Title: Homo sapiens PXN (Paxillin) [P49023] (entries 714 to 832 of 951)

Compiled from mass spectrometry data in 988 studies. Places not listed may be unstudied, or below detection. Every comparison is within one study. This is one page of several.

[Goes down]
- day 3 of neuronal differentiation vs undifferentiated iPSCs [human KOLF2.1J iPSCs differentiated into neurons in culture]: 1.9× (n=5)
- day 7 of neuronal differentiation vs undifferentiated iPSCs [human KOLF2.1J iPSCs differentiated into neurons in culture]: 2.4× (n=5)
- day 1 vs day 0 of doxycycline-induced NGN3 differentiation [human NGN3-inducible iPSC-derived neurons (NGN3m line) differentiated in culture]: 2.3× (n=3)
- day 3 vs day 0 of doxycycline-induced NGN3 differentiation [human NGN3-inducible iPSC-derived neurons (NGN3m line) differentiated in culture]: 2.2× (n=3)
- day 5 vs day 0 of doxycycline-induced NGN3 differentiation [human NGN3-inducible iPSC-derived neurons (NGN3m line) differentiated in culture]: 1.8× (n=3)
- day 7 of differentiation vs day 0 iPSCs [human Ff-I01 iPSCs differentiated into hepatocyte-like cells in 2D culture]: 1.5× (n=3)
- day 17 of differentiation vs day 0 iPSCs [human Ff-I01 iPSCs differentiated into hepatocyte-like cells in 2D culture]: 2.5× (n=2)
- day 21 of differentiation vs day 0 iPSCs [human Ff-I01 iPSCs differentiated into hepatocyte-like cells in 2D culture]: 1.4× (n=3)
- imatinib vs untreated in K562 [human K562 chronic myeloid leukemia cells and their imatinib-resistant derivative ImR]: 1.4× (n=4)
- differentiation day 2 (48 h) vs proliferating myoblasts (day -1) [immortalized human KM155C25 skeletal muscle satellite cells]: 1.5× (n=3)
- differentiation day 3 (72 h) vs proliferating myoblasts (day -1) [immortalized human KM155C25 skeletal muscle satellite cells]: 1.7× (n=3)
- differentiation day 4 (96 h) vs proliferating myoblasts (day -1) [immortalized human KM155C25 skeletal muscle satellite cells]: 1.7× (n=3)
- hepatocellular carcinoma vs intrahepatic cholangiocarcinoma on normal liver [fresh-frozen tumour tissue from patients with liver or bile duct cancers]: 4× (n=6)
- LNCaP prostate cancer cells vs benign RWPE-1 cells, both in MEM [human LNCaP prostate cancer cells vs human RWPE-1 benign prostate epithelial cells]: 2.6× (n=3)
- lung tumor vs normal tumor-adjacent tissue [lung tissue of non-small cell lung cancer patients]: 1.8× (n=25)
- M1 macrophages vs monocytes [monocyte-derived myeloid cells from healthy human blood donors vs monocytes from healthy human blood donors]: 2.3× (n=3)
- M2 macrophages vs monocytes [monocyte-derived myeloid cells from healthy human blood donors vs monocytes from healthy human blood donors]: 2.6× (n=3)
- co-culture with neural progenitor cells vs spheroids alone [human MCF-7 breast cancer cells FACS-sorted from 3D spheroids]: 1.3× (n=4)
- cisplatin-resistant vs cisplatin-sensitive [human MDA-MB-231 triple-negative breast cancer cells]: 2.1× (n=3)
- cisplatin-resistant vs cisplatin-sensitive [human MDA-MB-231 triple-negative breast cancer cells]: 1.8× (n=3)
- formalin-fixed paraffin-embedded vs fresh frozen preservation [WHO grade I meningioma tumour tissue from patients]: 1.6× (n=8)
- IGF1 supplementation vs none, day 3 of differentiation [primary human myotubes differentiated in culture from skeletal muscle myoblasts in serum-free medium]: 1.7× (n=4)
- IGF1 supplementation vs none, day 7 of differentiation [primary human myotubes differentiated in culture from skeletal muscle myoblasts in serum-free medium]: 1.6× (n=4)
- IGF1 supplementation vs none, day 8 of differentiation [primary human myotubes differentiated in culture from skeletal muscle myoblasts in serum-free medium]: 2.6× (n=4)
- IGF1 supplementation vs none, day 10 of differentiation [primary human myotubes differentiated in culture from skeletal muscle myoblasts in serum-free medium]: 2.2× (n=4)
- ALKAL2 with lorlatinib vs ALKAL2 alone, 24 h [human NB1 neuroblastoma cells]: 1.4× (n=2)
- day 21 neural stem cells vs day 0 iPSCs [3D neural stem cell spheroids derived from human SBAD2 iPSCs by neural induction vs human SBAD2 induced pluripotent stem cells]: 2.3× (n=5)
- 5 uM brequinar (24 h) vs DMSO [human PaTu-8902 pancreatic cancer cells]: 1.6× (n=3)
- 500 nM brequinar (7 days) vs DMSO [human PaTu-8902 pancreatic cancer cells]: 1.3× (n=3)
- long-term zinc treatment vs untreated [human PC-3 prostate cancer cells]: 2.1× (n=3)
- ZNF217 knockout vs wild type [human RC-K8 lymphoma cell clones]: 1.8× (n=4)
- STAU1 knockdown vs control [human RD embryonal rhabdomyosarcoma cells]: 1.7× (n=3)
- day 3 vs day 0 of neuronal induction, 2D culture [human ReNcell neural stem cells differentiated into neurons]: 1.6× (n=2)
- day 8 vs day 0 of neuronal induction, 2D culture [human ReNcell neural stem cells differentiated into neurons]: 1.3× (n=2)
- day 3 vs day 0 of neuronal induction, 3D culture [human ReNcell neural stem cells differentiated into neurons]: 1.7× (n=2)
- day 8 vs day 0 of neuronal induction, 3D culture [human ReNcell neural stem cells differentiated into neurons]: 2× (n=2)
- day 18 vs day 0 of neuronal induction, 3D culture [human ReNcell neural stem cells differentiated into neurons]: 2.8× (n=2)
- rosiglitazone vs DMSO (8 days) [in vitro differentiated human SGBS adipocytes]: 1.6× (n=3)
- chronic vs acute stimulation at day 6 [in vitro stimulated primary human T cells]: 2× (n=3)
- chronic vs acute stimulation at day 8 [in vitro stimulated primary human T cells]: 3.8× (n=3)
- MVA infection (12 h) vs mock-infected (12 h) [PMA-differentiated human THP-1 macrophages]: 1.4× (n=2)
- MVA infection with cytosine arabinoside (12 h) vs mock-infected (12 h) [PMA-differentiated human THP-1 macrophages]: 1.4× (n=2)
- 2% DMSO vs N2B27 medium without DMSO [human naive pluripotent stem cells differentiated in 2D culture toward trophectoderm]: 1.7×
- reconditioning with whole blood vs decellularized [tissue-engineered human veins]: 1.3× (n=15)

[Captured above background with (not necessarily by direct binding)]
- CAR-BirA BioID vs control construct [streptavidin pull-downs from human 16HBE bronchial epithelial cells]: quantified only in CAR-BirA (n=4)
- anti-PP4C vs IgG, control shRNA [immunoprecipitates from human 59M ovarian cancer cells]: quantified only in ctrl PP4C IP (n=3)
- PLK1-3HA pull-down vs control pull-down [anti-HA pull-downs from human cultured cells arrested in mitosis with nocodazole and treated with BI-2536]: 7.9× (n=6)
- RNA1.2 sense probe vs antisense probe [lncRNA RAP-MS pull-downs from human foreskin fibroblasts lytically infected with HCMV Toledo]: quantified only in RNA1.2 sense (n=2)
- RNA4.9 sense probe vs antisense probe [lncRNA RAP-MS pull-downs from human foreskin fibroblasts lytically infected with HCMV Toledo]: quantified only in RNA4.9 sense (n=2)
- anti-Protrudin immunoprecipitation vs no-antibody control [immunoprecipitates from DSP-crosslinked human HCT116 cells]: 2.4× (n=3)
- FLAG-CSK pull-down vs empty vector [anti-FLAG pull-downs from human HCT116 cells]: 7.3× (n=6)
- TurboID-TTC5 pull-down vs untagged cells, both DMSO [streptavidin pull-downs of biotinylated proteins from human Flp-In T-REx HEK293 cells]: 2.2× (n=2)
- 1 uM Rabazi probe vs 1 uM rabeprazole without azide [probe-labelling pull-downs from human HEK293 MSR cells]: 2.8× (n=3)
- 10 uM Rabazi probe vs 10 uM rabeprazole without azide [probe-labelling pull-downs from human HEK293 MSR cells]: 5.4× (n=3)
- FLAG-SCRIB pull-down vs control pull-down [anti-FLAG pull-downs from human HEK293T cells]: quantified only in SCRIB bait (n=9)
- BirA*-LSD1 pull-down vs BirA*-NLS [streptavidin pull-downs from human HEK293T cells transiently expressing BirA* fusion proteins]: 2.3× (n=3)
- HDAC1-BirA* pull-down vs BirA*-NLS [streptavidin pull-downs from human HEK293T cells transiently expressing BirA* fusion proteins]: 3.2× (n=3)
- BirA*-PHF21A pull-down vs BirA*-NLS [streptavidin pull-downs from human HEK293T cells transiently expressing BirA* fusion proteins]: 3.3× (n=3)
- PSMA4-BirA* pull-down vs BirA* alone [streptavidin pull-downs from human HEK293T (Flp-In T-REx 293) cells with tetracycline-induced expression of the biotin ligase BirA*, grown with biotin]: 2.7× (n=4)
- PSMC2-BirA* pull-down vs BirA* alone [streptavidin pull-downs from human HEK293T (Flp-In T-REx 293) cells with tetracycline-induced expression of the biotin ligase BirA*, grown with biotin]: 7.2× (n=4)
- PXN full-length pull-down vs eDHFR control [Virotrap particle anti-FLAG pull-downs from human HEK293T cells]: quantified only in PXN full-length (n=3)
- PXN N-terminal proteoform pull-down vs eDHFR control [Virotrap particle anti-FLAG pull-downs from human HEK293T cells]: quantified only in PXN proteoform (n=3)
- wild-type TTP-APEX2 pull-down vs GFP-APEX2 control [streptavidin pull-downs of APEX2-labelled proteins from doxycycline-induced human HEK293T cells expressing APEX2 fusion constructs]: 3× (n=3)
- TurboID::SQSTM1 pull-down vs TurboID alone [streptavidin pull-downs of biotinylated proteins from human HEK-293T cells transduced with lentiviral constructs]: 4× (n=4)
- Tks5-BirA* pull-down vs BirA* alone pull-down [avidin pull-downs of biotinylated proteins from human MDA-MB-231 breast cancer cells stably expressing BirA* fusions, grown on gelatin with biotin]: 2.2× (n=2)
- DeltaPX-Tks5-BirA* pull-down vs BirA* alone pull-down [avidin pull-downs of biotinylated proteins from human MDA-MB-231 breast cancer cells stably expressing BirA* fusions, grown on gelatin with biotin]: 2.9× (n=2)
- BirA-KINDLIN3 vs wild type, both with biotin [streptavidin pull-downs from human NB4 promyelocytic leukemia cells differentiated with ATRA for 7 days]: 13× (n=3)
- BirA-KINDLIN3 vs wild type, both without added biotin [streptavidin pull-downs from human NB4 promyelocytic leukemia cells differentiated with ATRA for 7 days]: 4.6× (n=3)
- YFP-PML pull-down vs wild-type control pull-down, both untreated [anti-GFP nanobody pull-downs from nuclear extracts of human U2OS cells]: 3.6× (n=4)
- YFP-PML pull-down vs wild-type control pull-down, both treated with 1 uM arsenic for 2 h [anti-GFP nanobody pull-downs from nuclear extracts of human U2OS cells]: 4.1× (n=4)

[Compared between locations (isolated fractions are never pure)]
- primary adipocytes vs stromal vascular fraction [Homo sapiens]: 3.7× lower (n=7)
- CD8+ T cells vs B cells [Homo sapiens]: quantified only in CD8 T cells (n=4)
- isolated cerebral vessels vs bulk cortical tissue [cortical brain tissue of healthy adult humans]: 2.3× higher (n=4)
- embryonic stem cells vs foreskin fibroblasts [Homo sapiens]: 4.2× lower (n=3)
- fibroblasts vs embryonic stem cells [Homo sapiens]: 2.4× lower (n=3)
- fibroblasts vs iPSCs [Homo sapiens]: 1.6× higher (n=3)
- foreskin fibroblasts vs H9 embryonic stem cells [Homo sapiens]: 2.3× higher (n=3)
- foreskin fibroblasts vs HS980 embryonic stem cells [Homo sapiens]: 1.9× higher (n=3)
- nuclear vs cytoplasmic fraction, mock-infected [Homo sapiens foreskin fibroblasts]: 3.3× lower (n=3)
- immortalized HCMEC/D3 cells vs primary HBMVEC [Homo sapiens]: 1.6× lower (n=3)
- hepatic stellate cells vs hepatocytes [Homo sapiens]: 5.4× higher (n=3)
- HepG2 cells vs PH5CH hepatocytes [Homo sapiens]: 1.7× lower (n=3)
- HUVECs vs iPSCs [Homo sapiens]: 11× higher (n=3)
- hiPS cells vs HEK293 cells, both carrying inducible KRAB-dCas9 [Homo sapiens]: 2.3× higher (n=3)
- liver sinusoidal endothelial cells vs hepatocytes [Homo sapiens]: 11× higher (n=3)
- low-density vs normal-density neutrophils, both from G-CSF-treated donors [Homo sapiens]: 2.8× lower (n=6)
- low-density vs normal-density neutrophils, both after surgery [Homo sapiens]: 2.2× lower (n=4)
- nucleus vs cytosol [human neural stem cells]: 4.2× lower (n=4)
- PC3 vs 22RV1 cells, both vehicle controls in full medium [Homo sapiens]: 17× higher (n=2)
- RKO cells vs iPSCs [Homo sapiens]: 1.3× higher (n=3)
- subacromial bursa vs supraspinatus tendon [Homo sapiens]: 2× higher (n=7)

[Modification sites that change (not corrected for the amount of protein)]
- K362 acetylation (P49023): HDAC3 knockout with catalytically inactive HDAC3 vs wild type [human HAP1 cells]: 1.8× higher (n=3)
- K407 acetylation (P49023): HDAC3 knockout with catalytically inactive HDAC3 vs wild type [human HAP1 cells]: 1.3× higher (n=3)
- S103 phosphorylation (P49023): vvDD-IL2 vaccinia virus infection vs mock [human PANC-1 pancreatic carcinoma cells]: 2.5× higher (n=4)
- S106 phosphorylation (P49023): hypoxia and glucose deprivation vs normoxia and glucose-replete [human 5637 bladder cancer cells]: 4.2× lower (n=3)
- S106 phosphorylation (P49023): 30 min anti-IgM stimulation vs unstimulated, both with DMSO solvent [human BL-2 Burkitt lymphoma cells]: 1.9× higher (n=2)
- S106 phosphorylation (P49023): 10% serum (10 min) vs untreated [human cardiac myocytes (HCM) in culture]: 2.5× higher (n=4)
- S106 phosphorylation (P49023): VEGFA (5 min) vs untreated [human coronary artery endothelial cells in culture]: 2.7× higher (n=4)
- S106 phosphorylation (P49023): VEGFA (15 min) vs untreated [human coronary artery endothelial cells in culture]: 4.1× higher (n=4)
- S106 phosphorylation (P49023): 10% serum (10 min) vs untreated [human DLD-1 cells]: 1.9× higher (n=4)
- S106 phosphorylation (P49023): MRTX1257 (24 h) vs DMSO [human NCI-H358 lung cancer cells]: 1.8× lower (n=4)
- S106 phosphorylation (P49023): 10% serum (10 min) vs untreated [human HaCaT cells]: 1.8× higher (n=4)
- S106 phosphorylation (P49023): monkeypox virus infection (24 h) vs mock [human foreskin fibroblast HFF-1 cells]: 3.2× higher (n=5)
- S106 phosphorylation (P49023): calcium ionophore-derived EVs (30 min) vs PBS [human HMEC-1 microvascular endothelial cells]: 1.5× higher (n=3)
- S106 phosphorylation (P49023): MRTX1257 (24 h) vs DMSO [human MIA PaCa-2 pancreatic cancer cells]: 1.6× lower (n=4)
- S106 phosphorylation (P49023): 10% serum (10 min) vs untreated [human ML-1 cells]: 1.9× higher (n=4)
- S106 phosphorylation (P49023): cisplatin for 24 h vs untreated, V5-CT45 cells [human OVCAR5 ovarian cancer cells]: 2.6× higher (n=4)
- S106 phosphorylation (P49023): okadaic acid vs untreated [human retinal pigment epithelial cells]: 1.6× higher (n=3)
- S106 phosphorylation (P49023): kinase-dead DYRK1A(K188R)-SFB vs wild-type DYRK1A-SFB overexpression [human RPE-1 retinal pigment epithelial cells]: 2× higher (n=4)
- S106 phosphorylation (P49023): 2 µM rosiglitazone vs solvent control [differentiated human SGBS adipocytes at day 12]: 2× lower (n=4)
- S106 phosphorylation (P49023): SCF (30 min) vs untreated [human skin-derived mast cells cultured from skin]: quantified only in SCF 30 min (n=3)
- S106 phosphorylation (P49023): SCF (30 min) vs untreated [human skin-derived mast cells cultured from foreskin tissue]: quantified only in SCF 30 min (n=3)
- S106 phosphorylation (P49023): 4 days vs 0 min of differentiation [human pluripotent stem cells differentiating into cerebral organoids]: 1.6× lower (n=4)
- S106 phosphorylation (P49023): LB-100 (4 µM, 12 h) vs untreated [human SW-480 colorectal adenocarcinoma cells]: 2.3× higher (n=4)
- S106 phosphorylation (P49023): MRTX1257 (24 h) vs DMSO [human SW837 colorectal cancer cells]: 1.5× lower (n=4)
- S106 phosphorylation (P49023): hypoxia and glucose deprivation vs normoxia and glucose-replete [human T24 bladder cancer cells]: 2.6× lower (n=3)
- S106 phosphorylation (P49023): lipid-tethered Siglec-9 glycopolypeptide vs vehicle, both with LPS for 5 min [CMAS knockout THP-1 macrophages stimulated with LPS]: 2.2× higher (n=3)
- S106 phosphorylation (P49023): 10 µM ALGERNON (72 h) vs untreated [human U251 glioblastoma cells]: 1.9× higher (n=4)
- S106 phosphorylation (P49023): longdaysin (10 µM, 48 h) vs DMSO [human U2OS cells]: 1.4× higher (n=3)